**Jsrp1 – Junctional sarcoplasmic reticulum protein 1, Rattus norvegicus**

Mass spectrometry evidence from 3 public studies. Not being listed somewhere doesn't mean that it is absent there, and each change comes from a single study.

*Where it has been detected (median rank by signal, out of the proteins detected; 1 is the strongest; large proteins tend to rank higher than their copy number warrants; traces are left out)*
  skeletal muscle: #1200 of 3400 (1 study)
  plantaris muscle: #680 of 1100 (1 study)

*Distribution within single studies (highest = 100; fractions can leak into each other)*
  skeletal muscle 100

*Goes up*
  1 day of differentiation vs undifferentiated myoblasts [membrane-enriched fraction of rat L6 myoblast cell line differentiated into myotubes]: 2.3× (n=3)
  3 days of differentiation vs undifferentiated myoblasts [membrane-enriched fraction of rat L6 myoblast cell line differentiated into myotubes]: 3.5× (n=3)
  7-day myotubes vs undifferentiated myoblasts [membrane-enriched fraction of rat L6 myoblast cell line differentiated into myotubes]: 6.3× (n=3)

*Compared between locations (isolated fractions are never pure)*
  leg muscle vs kidney [Rattus norvegicus]: quantified only in leg muscle (n=4)